Title: SAUSA300_0277, Putative staphyloxanthin biosynthesis protein, Staphylococcus aureus [A0A0H2XFX2]

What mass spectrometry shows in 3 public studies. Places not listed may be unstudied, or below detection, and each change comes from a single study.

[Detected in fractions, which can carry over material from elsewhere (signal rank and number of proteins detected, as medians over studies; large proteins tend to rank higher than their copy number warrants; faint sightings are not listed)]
cultured cells, culture medium  no. 76 of 950 (2 studies, 28 to 120)

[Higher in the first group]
16 h vs 3 h of growth [cells of Staphylococcus aureus USA300 LAC grown in TSB]: 2x (n=4)
growth in milk vs growth on BHI [Staphylococcus aureus JE2 (MRSA) cultures grown on agar]: 12x (n=5)
growth in milk vs growth on bovine serum [Staphylococcus aureus JE2 (MRSA) cultures grown on agar]: 610x (n=5)

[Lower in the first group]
xdrA mutant vs wild type, stationary phase (15 h) [secreted proteins (TCA-precipitated culture supernatant) of Staphylococcus aureus USA300 LAC grown in TSB for 15 h]: 2x (n=3)
16 h vs 3 h of growth [secreted proteins from Staphylococcus aureus USA300 LAC cultures grown in TSB]: 4.5x (n=4)
growth on bovine serum vs growth on BHI [Staphylococcus aureus JE2 (MRSA) cultures grown on agar]: 49x (n=5)